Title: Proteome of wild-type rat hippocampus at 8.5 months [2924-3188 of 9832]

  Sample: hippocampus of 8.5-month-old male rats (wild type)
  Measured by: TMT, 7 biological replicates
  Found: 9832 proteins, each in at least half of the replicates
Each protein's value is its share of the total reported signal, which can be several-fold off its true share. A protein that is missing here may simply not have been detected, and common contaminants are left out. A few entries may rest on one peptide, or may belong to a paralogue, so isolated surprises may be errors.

gene,accession,protein name,amount (ppm)
Glrx2,Q6AXW1,"Glutaredoxin-2, mitochondrial",70
Slc7a11,D4ADU2,,70
Nek7,D3ZBE5,Serine/threonine-protein kinase Nek7,70
Amt,M0R9I6,"Aminomethyltransferase, mitochondrial",70
Cep85,A0A0G2JUV7,Centrosomal protein 85,70
Atp5mk,Q9JJW3,"ATP synthase F(0) complex subunit k, mitochondrial",70
Poldip2,E9PT51,Polymerase delta-interacting protein 2,70
Gsdme,F1MAG0,Gasdermin E,70
Anxa2,Q07936,Annexin A2,70
Ano10,D3ZF54,Anoctamin,70
Cyb5a,P00173,Cytochrome b5,70
Agpat1,Q6MG85,1-acyl-sn-glycerol-3-phosphate acyltransferase,70
Ddi2,A0A096MJP9,,70
Mlf2,D3ZPN3,Myeloid leukemia factor 2,70
Tuba1c,Q6AYZ1,Tubulin alpha-1C chain,70
Rtn4ip1,B2GUZ6,,70
Pik3c2a,D3ZTF6,Phosphatidylinositol 4-phosphate 3-kinase C2 domain-containing subunit alpha,69
Eefsec,B5DEJ5,,69
Pacsin3,G3V9N7,Protein kinase C and casein kinase substrate in neurons 3,69
Ak2,A0A0G2JSG6,"Adenylate kinase 2, mitochondrial",69
Reps2,A0A0G2K1L4,RALBP1 associated Eps domain containing 2,69
Prkab2,A0A0G2JVK3,,69
Cdk5rap3,Q642E3,"CDK5 regulatory subunit associated protein 3, isoform CRA_b",69
Rab24,A0A096MKB0,"RAB24, member RAS oncogene family",69
Ndufaf4,Q9NQR8,NADH dehydrogenase [ubiquinone] 1 alpha subcomplex assembly factor 4,69
Myo1c,Q63355,Unconventional myosin-Ic,69
Gdpd1,Q0VGK4,Lysophospholipase D GDPD1,69
Nacad,F1M6E5,NAC alpha domain containing,69
Gla,D3ZJF9,Alpha-galactosidase,69
Cth,Q9EQS4,Cystathionine gamma-lyase,69
Rmdn1,Q4G069,Regulator of microtubule dynamics protein 1,69
Sec62,Q7TP42,Translocation protein SEC62,69
Ncln,A0A0H2UHD9,BOS complex subunit NCLN,69
Tns3,F1LN91,Tensin 3,69
Sf1,F1LSC3,Splicing factor 1,69
Them6,Q5XIE1,Protein THEM6,69
Arhgef18,F1LT94,Rho/Rac guanine nucleotide exchange factor 18,69
Drg1,Q5I0F0,Developmentally-regulated GTP-binding protein 1,69
Dcaf7,B2RZ68,,68
Gfpt1,P82808,Glutamine--fructose-6-phosphate aminotransferase [isomerizing] 1,68
Rrm2b,D4ADQ1,ribonucleoside-diphosphate reductase,68
Fbxo7,Q68FS3,F-box only protein 7,68
P33monox,Q5U2R6,Putative monooxygenase p33MONOX,68
Dnal1,A0A096MJZ0,Dynein axonemal light chain 1,68
Btbd17,D4A8L9,BTB domain containing 17,68
Vps25,P0C0A1,Vacuolar protein-sorting-associated protein 25,68
Uvrag,D3ZKE1,UV radiation resistance associated,68
Zc3h15,Q6U6G5,Zinc finger CCCH domain-containing protein 15,68
Lin7b,Q9Z252,Protein lin-7 homolog B,68
Stk25,Q6V9V9,Serine/threonine-protein kinase 25,68
Yes1,F1LM93,Tyrosine-protein kinase Yes,68
Gprc5b,A0A0G2K4B0,"G protein-coupled receptor, class C, group 5, member B",68
Tmed7,D3ZTX0,Transmembrane emp24 domain-containing protein 7,68
Dnajc16,Q5FVM7,DnaJ homolog subfamily C member 16,68
Eml6,D3ZQR6,EMAP like 6,68
Tenm3,F1LV44,Teneurin-3,68
Rock1,D3ZN37,,68
Sgpl1,Q8CHN6,Sphingosine-1-phosphate lyase 1,68
Prr36,D3ZPT0,,68
Mogs,O88941,Mannosyl-oligosaccharide glucosidase,68
Chtopl1,M0RDD7,Chromatin target of PRMT1-like 1,68
Abhd10,Q5I0K5,"Palmitoyl-protein thioesterase ABHD10, mitochondrial",68
Rbbp9,O88350,Serine hydrolase RBBP9,68
Hsd11b1,P16232,11-beta-hydroxysteroid dehydrogenase 1,67
Nfu1,D3ZA85,"NFU1 iron-sulfur cluster scaffold homolog, mitochondrial",67
Slc6a7,G3V8F1,,67
Ripor1,Q4FZU8,Rho family-interacting cell polarization regulator 1,67
Mbnl1,A0A0G2JX72,Muscleblind-like splicing regulator 1,67
Rbfox3,D4A2H6,RNA binding protein fox-1 homolog 3,67
Fubp3,G3V829,Far upstream element binding protein 3,67
Clvs1,A6JFQ6,Clavesin-1,67
Usp46,F1M625,Ubiquitin carboxyl-terminal hydrolase 46,67
Polr2a,D4A5A6,DNA-directed RNA polymerase subunit,67
Faf1,F1LSQ0,Fas associated factor 1,67
Lactb2,Q561R9,Endoribonuclease LACTB2,67
Elmo1,G8CYZ7,Engulfment and cell motility 1,67
Kctd4,D3ZXL9,Potassium channel tetramerization domain containing 4,67
Nubp1,Q5I0L4,Cytosolic Fe-S cluster assembly factor NUBP1,67
Stk38l,A4GW50,non-specific serine/threonine protein kinase,67
Hsd17b11,Q6AYS8,Estradiol 17-beta-dehydrogenase 11,67
Ccz1,A0A140UHX9,"CCZ1 homolog, vacuolar protein trafficking and biogenesis associated",67
Lrrc8b,D4A758,Leucine rich repeat containing 8 VRAC subunit B,67
Coq5,Q4G064,"2-methoxy-6-polyprenyl-1,4-benzoquinol methylase, mitochondrial",67
Lamp1,P14562,Lysosome-associated membrane glycoprotein 1,67
Arl6,B1WC73,ADP-ribosylation factor-like protein 6,66
Yme1l1,G3V886,YME1-like 1 ATPase,66
Syngr3,D4ABK1,Synaptogyrin 3,66
Epdr1,Q5XII0,Mammalian ependymin-related protein 1,66
Thrsp,Q5HZE3,,66
Tmlhe,Q91ZW6,"Trimethyllysine dioxygenase, mitochondrial",66
Sardh,F1LRY5,"Sarcosine dehydrogenase, mitochondrial",66
Nkiras1,B5DFJ1,NFKB inhibitor interacting Ras-like 1,66
Vwa5a,A0A0H2UH90,von Willebrand factor A domain containing 5A,66
Cfb,G3V615,Complement factor B,66
Wdr20,A0A0G2K2B7,WD repeat domain 20,66
Tnpo1,F1LQP9,Transportin-1,66
Thnsl2,Q5M7T9,Threonine synthase-like 2,66
Atrx,A0A0G2JXZ3,Transcriptional regulator ATRX,66
Eif2b3,P70541,Translation initiation factor eIF2B subunit gamma,66
Nme3,G3V816,Nucleoside diphosphate kinase,66
Bzw2,Q9WTT7,eIF5-mimic protein 1,66
Sdr39u1,D3ZYY0,"Short chain dehydrogenase/reductase family 39U, member 1",66
Rab13,P35286,Ras-related protein Rab-13,66
Dennd10,F1LNS2,DENN domain containing 10,66
Srpra,Q3KRC3,Signal recognition particle receptor subunit alpha,66
Cd99l2,Q8R1R5,CD99 antigen-like protein 2,66
Gcsh,Q5I0P2,"Glycine cleavage system H protein, mitochondrial",66
Ephb2,A0A0G2JY48,receptor protein-tyrosine kinase,66
Zdhhc5,Q2THW7,Palmitoyltransferase ZDHHC5,66
Inpp5b,D4A2N2,"Type II inositol 1,4,5-trisphosphate 5-phosphatase",66
Rpl35,P17078,Large ribosomal subunit protein uL29,65
Lama1,D4A409,Basement membrane-specific heparan sulfate proteoglycan core protein,65
Cars2,B2GV57,"Probable cysteine--tRNA ligase, mitochondrial",65
Txndc5,D3ZZC1,Thioredoxin domain-containing protein 5,65
Apbb1,P46933,Amyloid beta precursor protein binding family B member 1,65
Pdlim4,M0R4H5,PDZ and LIM domain protein 4,65
Supt6h,A0A0G2K0J0,Transcription elongation factor SPT6,65
Inpp5a,D3ZZX1,Inositol polyphosphate-5-phosphatase A,65
Inpp5d,F1M981,"phosphatidylinositol-3,4,5-trisphosphate 5-phosphatase",65
Dnajb2,B2RYA8,LOC689593 protein,65
Kyat1,G3V827,Kynurenine aminotransferase 1,65
Rwdd1,Q99ND9,RWD domain-containing protein 1,65
Ppil1,Q4KLI4,Peptidyl-prolyl cis-trans isomerase,65
Ap1s1,B5DFI3,,65
Dkc1,P40615,H/ACA ribonucleoprotein complex subunit DKC1,64
Atg9a,Q5FWU3,Autophagy-related protein 9A,64
Hdgfl2,Q925G1,Hepatoma-derived growth factor-related protein 2,64
Gba2,D4A6U0,Non-lysosomal glucosylceramidase,64
Muc15,Q5XHX5,"Mucin 15, cell surface associated",64
Itfg1,Q5U355,,64
Gatd1,D3ZVI9,Glutamine amidotransferase-like class 1 domain-containing protein 1,64
Itm2b,Q5XIE8,Integral membrane protein 2B,64
Actl6b,P86173,Actin-like protein 6B,64
Smpd2,Q9ET64,Sphingomyelin phosphodiesterase 2,64
Kif1b,O88658,Kinesin-like protein KIF1B,64
Slc4a1,F8WFT7,Anion exchange protein,64
Sart1,Q5XIW8,U4/U6.U5 tri-snRNP-associated protein 1,64
Tbcel,Q5PQJ7,Tubulin-specific chaperone cofactor E-like protein,64
Ubl4a,B2GV38,Ubiquitin-like protein 4A,64
Zc3h7b,A0A0G2K214,Zinc finger CCCH-type containing 7B,64
Ate1,A0A0G2JX45,Arginyl-tRNA--protein transferase 1,64
Acbd3,A0A0G2K756,,64
Sec24a,D3ZZA8,"SEC24 homolog A, COPII coat complex component",64
Gjb6,Q6AZ42,Gap junction protein,64
Lypla1,P70470,Acyl-protein thioesterase 1,64
Pycr3,Q5PQJ6,Pyrroline-5-carboxylate reductase 3,64
Kcnab1,P63144,Voltage-gated potassium channel subunit beta-1,64
Rab2b,Q3B7V5,,64
Otud6b,D3ZGY2,ubiquitinyl hydrolase 1,64
Zranb2,A0A0H2UHZ4,Zinc finger Ran-binding domain-containing protein 2,64
Clybl,Q5I0K3,"Citramalyl-CoA lyase, mitochondrial",64
Mcam,Q9EPF2,Cell surface glycoprotein MUC18,64
Gng4,M0R809,,64
Synj2bp,Q9WVJ4,Synaptojanin-2-binding protein,64
Eif2b5,Q64350,Translation initiation factor eIF2B subunit epsilon,64
Rcc1,B1H227,Regulator of chromosome condensation 1,64
Araf,P14056,Serine/threonine-protein kinase A-Raf,64
Stx16,A0A0G2K528,Syntaxin 16,64
Glb1,D3ZUM4,Beta-galactosidase,63
Adgrg1,F1LMW3,Adhesion G-protein coupled receptor G1,63
Cherp,D3ZAX5,Calcium homeostasis endoplasmic reticulum protein,63
Limd2,Q4KM31,LIM domain-containing protein 2,63
Gmppa,Q5XIC1,Mannose-1-phosphate guanylyltransferase regulatory subunit alpha,63
Gucy1b2,Q920Q1,guanylate cyclase,63
Edf1,P69736,Endothelial differentiation-related factor 1,63
Gtpbp1,D2XV59,GTP-binding protein 1,63
Odr4,D3ZV63,Protein odr-4 homolog,63
Slc16a1,P53987,Monocarboxylate transporter 1,63
Slc20a2,Q63488,Sodium-dependent phosphate transporter 2,63
Sumo3,Q5XIF4,Small ubiquitin-related modifier 3,63
Pde10a,Q9QYJ6,"cAMP and cAMP-inhibited cGMP 3',5'-cyclic phosphodiesterase 10A",63
Mvd,Q62967,Diphosphomevalonate decarboxylase,63
Cdk14,D3ZSZ0,Cyclin-dependent kinase 14,63
Txndc17,B0K010,Thioredoxin domain-containing protein 17,63
Sco1,G3V985,,63
Syt11,O08835,Synaptotagmin-11,63
Fnta,Q5RKJ4,Protein farnesyltransferase/geranylgeranyltransferase type-1 subunit alpha,63
Psd2,D4ACB6,Pleckstrin and Sec7 domain containing 2,63
Ccdc92,D3ZBX9,Coiled-coil domain containing 92,63
Rp2,D3ZTJ0,Protein XRP2,63
Pnck,O70150,Calcium/calmodulin-dependent protein kinase type 1B,63
Atp8a2,D4A3X6,Phospholipid-transporting ATPase,62
Dars2,Q3KRD0,"Aspartate--tRNA ligase, mitochondrial",62
Bcap29,Q5XIU4,B-cell receptor-associated protein,62
Macroh2a2,B1WC28,Core histone macro-H2A,62
Pgs1,D4A5W8,CDP-diacylglycerol--glycerol-3-phosphate 3-phosphatidyltransferase,62
Rgs12,D4AB55,Regulator of G-protein signaling 12,62
Agpat5,G3V965,,62
Rab27b,Q99P74,Ras-related protein Rab-27B,62
Slc30a1,Q62720,Proton-coupled zinc antiporter SLC30A1,62
Ago2,F1LRP7,Protein argonaute-2,62
U2af1,Q3KR55,U2 small nuclear RNA auxiliary factor 1,62
Clcn6,D4A3H5,Chloride channel protein,62
Ttc9,D3ZS76,Tetratricopeptide repeat domain 9,62
Hdac2,F7ENH8,Histone deacetylase 2,62
Wars2,F1M8H2,tryptophan--tRNA ligase,62
Ubr2,D4A9U6,E3 ubiquitin-protein ligase,62
Becn1,Q91XJ1,Beclin-1,62
Cnnm1,D4A1C0,Metal transporter,62
Rusf1,Q499P8,RUS family member 1,62
Hmgcs2,P22791,"Hydroxymethylglutaryl-CoA synthase, mitochondrial",62
Ik,Q66HG8,Protein Red,62
Ube2q1,B2GV55,E2 ubiquitin-conjugating enzyme,62
Ppp2ca,P63331,Serine/threonine-protein phosphatase 2A catalytic subunit alpha isoform,62
Slc4a8,Q6RVG2,Electroneutral sodium bicarbonate exchanger 1,62
Zer1,F1LQI6,Protein zer-1 homolog,62
Plekhd1,B1WBU8,Pleckstrin homology domain-containing family D member 1,62
Fhit,Q9JIX3,Bis(5'-adenosyl)-triphosphatase,62
Atg2a,D3ZT64,Autophagy related 2A,62
Phlpp1,F1LNC3,protein-serine/threonine phosphatase,62
Cdc16,Q4V884,CDC16 cell division cycle 16 homolog (S. cerevisiae),61
Fibp,Q6P775,Fibp protein,61
Tmem65,F1LQZ0,,61
Tbck,A0A0G2K9Q0,TBC1 domain containing kinase,61
Arhgef28,P0C6P5,Rho guanine nucleotide exchange factor 28,61
Atox1,Q9WUC4,Copper transport protein ATOX1,61
Carhsp1,Q9WU49,Calcium-regulated heat stable protein 1,61
Ppfia1,A0A1B0GWS0,PTPRF interacting protein alpha 1,61
Stambp,Q8R424,STAM-binding protein,61
Nek9,A0A0G2K8N9,non-specific serine/threonine protein kinase,61
Nufip2,D3ZC82,Nuclear FMR1 interacting protein 2,61
Mdp1,D4A4U3,Magnesium-dependent phosphatase 1,61
Pgbd5,D3ZSZ4,PiggyBac transposable element derived 5,61
Scn1a,P04774,Sodium channel protein type 1 subunit alpha,61
Bcam,Q9ESS6,Basal cell adhesion molecule,61
Gabrb2,P63138,Gamma-aminobutyric acid receptor subunit beta-2,61
Tmem94,F1LUG5,Transmembrane protein 94,61
Hccs,D3ZL85,Holocytochrome c-type synthase,61
Bsdc1,D4A3M7,BSD domain containing 1,61
Bckdhb,A0A0A0MXW1,"2-oxoisovalerate dehydrogenase subunit beta, mitochondrial",61
Emb,O88775,Embigin,60
Eif2ak2,M0RDJ3,Eukaryotic translation initiation factor 2-alpha kinase 2,60
Vti1b,P58200,Vesicle transport through interaction with t-SNAREs homolog 1B,60
Naa10,D3ZUQ2,N-terminal amino-acid N(alpha)-acetyltransferase NatA,60
Cyb5b,P04166,Cytochrome b5 type B,60
Stmn3,D3ZI49,Stathmin,60
Anp32e,Q5XIE0,Acidic leucine-rich nuclear phosphoprotein 32 family member E,60
Fam234b,D3ZWJ9,Protein FAM234B,60
Cfap418,Q6AY71,Cilia- and flagella-associated protein 418,60
Ttyh3,D4A383,Protein tweety homolog,60
Snrpa1,D3ZZR5,Small nuclear ribonucleoprotein polypeptide A',60
Coa7,D4AC65,Cytochrome c oxidase assembly factor 7,60
Nhsl1,A0A0G2JZL4,NHS-like 1,60
G3bp1,D3ZYS7,Ras GTPase-activating protein-binding protein 1,60
Wbp11,Q5PQQ2,WW domain-binding protein 11,60
Igg-2a,P20760,Ig gamma-2A chain C region,60
Nsdhl,Q5PPL3,"Sterol-4-alpha-carboxylate 3-dehydrogenase, decarboxylating",60
Mtmr7,A0A0G2K1P1,Myotubularin related protein 7,60
Pcdh10,F1M6B6,Protocadherin 10,60
S1pr1,P48303,Sphingosine 1-phosphate receptor 1,60
Rmnd1,E9PU34,Required for meiotic nuclear division 1 homolog,60
Herc2,A0A0G2JUC9,E3 ubiquitin-protein ligase HERC2,60
Tax1bp1,Q66HA4,Tax1-binding protein 1 homolog,60
Rasgef1a,D3ZZV7,"RasGEF domain family, member 1A",60
Fry,A0A096MIW7,,60
Kpna4,Q56R17,Importin subunit alpha,60
Slc4a3,P23348,Anion exchange protein 3,60
Ufm1,Q5BJP3,Ubiquitin-fold modifier 1,60
Sdk2,A0A0G2K999,Sidekick cell adhesion molecule 2,60
Rbm17,Q6AY02,Splicing factor 45,60
Exd2,B2GUW4,Exonuclease 3'-5' domain-containing protein 2,60
Rap2a,A0A0G2JTW1,,60
Csk,P32577,Tyrosine-protein kinase CSK,60
Wdr45,A0A140TAA5,WD repeat domain phosphoinositide-interacting protein 4,60
P2rx7,Q64663,P2X purinoceptor 7,60